== Oryza sativa Os03g0126300, Os03g0126300 protein [A0A0P0VSL8] ==

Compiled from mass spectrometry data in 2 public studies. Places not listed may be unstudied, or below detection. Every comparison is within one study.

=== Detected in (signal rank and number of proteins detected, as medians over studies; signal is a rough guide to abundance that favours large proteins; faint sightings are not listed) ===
shoot; rank 2700 of 4300 (1 study)
shoot (Oryza sativa with Rhizoctonia solani); rank 2800 of 4300 (1 study)

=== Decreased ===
leaves of two-week-old hydroponically grown rice plants; 150 mM NaCl (12 h) vs untreated: 4.1x (n=3)